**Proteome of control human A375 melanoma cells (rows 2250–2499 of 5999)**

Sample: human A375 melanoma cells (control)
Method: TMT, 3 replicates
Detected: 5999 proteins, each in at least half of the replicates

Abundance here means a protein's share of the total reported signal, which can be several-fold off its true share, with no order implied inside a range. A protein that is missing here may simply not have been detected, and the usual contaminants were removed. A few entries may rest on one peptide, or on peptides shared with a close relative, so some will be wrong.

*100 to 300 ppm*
Testicular tissue protein Li 213 (A0A140VJY6)
Proteasome subunit beta (A0A1U9X8E3)
Polypeptide N-acetylgalactosaminyltransferase (A8KAJ7)
AASDHPPT
ACSS2
ANKZF1
APOOL
ARID2
ARIH1
ARPC5
ATAD2
cDNA, FLJ93281, highly similar to Homo sapiens calcium/calmodulin-dependent protein kinase IV (CAMK4), mRNA (B2R747)
histidine--tRNA ligase (B2R7G6)
cDNA, FLJ95666, highly similar to Homo sapiens albumin (ALB), mRNA (B2RBS8)
cDNA, FLJ96431 (B2RD30)
cDNA, FLJ96805, highly similar to Homo sapiens SHC SH2-domain binding protein 1 (SHCBP1), mRNA (B2RDX0)
cDNA FLJ10528 fis, clone NT2RP2000943, highly similar to Protein transport protein Sec24D (B3KM89)
cDNA PSEC0048 fis, clone NT2RP2000028, highly similar to Serine protease 23 (B3KQQ9)
cDNA FLJ41755 fis, clone HSYRA2009102, highly similar to Adenosine 3-phospho 5-phosphosulfate transporter 1 (B3KVY9)
cDNA FLJ53353, highly similar to ATP-binding cassette sub-family D member 3 (B4DL07)
cDNA FLJ53290, highly similar to Cytoplasmic dynein 1 intermediate chain 2 (B4DPZ3)
Notchless protein homolog 1 (B4E074)
BNIP1
BOLA2
CAB39
CAPN2
CAST
CBR3
CCDC6
CCDC9B
CD55
CERS2
CIRBP
CLPP
COA7
COPS3
CPNE1
CWC22
DCTD
DDX24
DHCR24
DYNLRB1
EHBP1
ERCC2
ERGIC3
FAM114A1
FAU
GADD45GIP1
GALE
GATAD2A
GSK3B
GTF2E2
GTF3C2
GULP1
HEL164
HMGB2
HPF1
HSDL1
INPPL1
IRF2BPL
KNOP1
KPNA4
LAMA4
LIG1
LSM14A
LSM14B
LSM4
LTN1
MAN2A1
MAP2K1
MAP2K4
MAPK4
MARCKSL1
MED12
MGST1
MICAL3
MPG
MRPL27
MRPS16
MRPS23
Myo6-008
NAA10
NAA50
NDUFA5
NDUFA7
NDUFB5
NTPCR
NUBP1
NUP37
PGRMC1
PHAX
PHF6
PHPT1
PIEZO1
PKN2
PMVK
POLR1G
PPIH
PPM1F
PPT1
PTCD3
PTGES2
Sulfurtransferase (Q53EW8)
Transcription factor JunB (Q53HP8)
LINE-1 retrotransposable element ORF1 protein (Q8TE29)
QKI
RAB3GAP1
RIMOC1
RIOK2
RIPOR1
RNF113A
RPL7L1
RRBP1
RRP7A
SEC24B
SETD3
SHINC3
SLC4A1AP
SPANXB1
SRSF11
SSR3
STAG1
STAMBP
STX4
STX7
SYNJ2
TANC1
TBC1D13
TBC1D9B
TBCB
TRMT1
TXLNG
UBA5
UBE2D3
UBR7
VAMP7
VCPIP1
VPS26A
VPS36
WBSCR1
WDR74
ZC3HC1
ZNF326
ZNF598
ZNRD2

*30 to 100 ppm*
3-hydroxyisobutyryl-CoA hydrolase (A0A140VJL0)
Epididymis secretory sperm binding protein (A0A384NKJ3)
cDNA FLJ76832, highly similar to Homo sapiens mitochondrial ribosomal protein L19 (MRPL19), mRNA (A8K5D5)
cDNA FLJ75877, highly similar to Homo sapiens 5-nucleotidase, cytosolic II (NT5C2), mRNA (A8K6K2)
Rho GTPase activating protein (A9UK01)
ABCB10
ALG1
ALKBH5
ARF5
ARFGAP2
ASH2L
B3GAT3
cDNA FLJ59722, highly similar to Retinoblastoma-binding protein 5 (B4DMM7)
cDNA FLJ61387, highly similar to Homo sapiens conserved nuclear protein NHN1 (NHN1), mRNA (B4DTK7)
ATP-dependent RNA helicase SUPV3L1, mitochondrial (B7Z611)
Coiled-coil domain-containing protein 22 (B7ZAR0)
BCAP29
BYSL
CARHSP1
CD74
CEP250
CHLSN
COL4A3BP
COPS7A
DENND4C
DNAJC19
DPF2
ECHDC1
EIF2B5
ENG
ERI3
EXOC2
FANCD2
FIP1L1
GLRX
GNG2
GTF2A1
H6PD
HAUS6
HDGFRP3
HIBADH
HMGCL
IKBKG
KNSTRN
LRRC8A
LSG1
LYPLA2
MARK2
MCFD2
MIX23
MRPL40
MRPL41
NDUFAF1
NDUFS8
NDUFV2
NGDN
NHERF1
NOA1
NOL7
NT5C3A
OVCA2
PEX14
PHLDB2
PLEKHO2
POU2F1
PPP1R10
PTRH2
Thymidylate synthase (Q53FB7)
Protein kinase C inhibitor-2 (Q8WYJ5)
RAB1A
RBM19
RBM26
RELCH
RHOC
RIC8A
RNF214
RPF2
RRP1
RSU1
SCRN2
SDHB
SEC11A
SEPTIN10
SLAIN2
SLC25A1
SMARCA1
SMARCD2
SPG21
STK4
STRN
STX12
SWAP70
TAB1
TCOF1
TDP43
TERF2
TRIOBP
TRIP6
UBE2V2
UBXN7
UIMC1
UQCRB
USP19
UTP3
WDR70